Cathepsin B-like cysteine proteinase 3 (ZEAMMB73_Zm00001d021615) in Zea mays [A0A1D6ICV7]

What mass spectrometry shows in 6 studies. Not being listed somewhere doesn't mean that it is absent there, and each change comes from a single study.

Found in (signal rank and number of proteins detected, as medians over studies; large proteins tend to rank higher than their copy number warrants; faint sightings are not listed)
* root; #290 of 2200 (3 studies, 150 to 920)
* root (Zea mays with Herbaspirillum seropedicae); #250 of 1000 (1 study)
* leaf; #920 of 1700 (1 study)

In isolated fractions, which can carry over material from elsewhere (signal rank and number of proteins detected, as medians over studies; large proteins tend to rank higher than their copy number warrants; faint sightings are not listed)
* root apoplast, apoplastic fluid; #19 of 1200 (1 study)